== DNA primase DnaG (dnaG), Methanococcus maripaludis ==

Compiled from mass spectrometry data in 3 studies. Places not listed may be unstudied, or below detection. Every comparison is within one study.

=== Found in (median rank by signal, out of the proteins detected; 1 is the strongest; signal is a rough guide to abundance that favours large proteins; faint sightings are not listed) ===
cultured cells [no. 200 of 730 (3 studies, 200 to 350)]
cultured cells (Methanococcus maripaludis with Desulfovibrio vulgaris) [no. 1800 of 3000 (1 study)]

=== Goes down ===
HR2 coculture sample 1000 vs ancestral coculture — syntrophic coculture of Methanococcus maripaludis and Desulfovibrio vulgaris — 6.3× (n=5)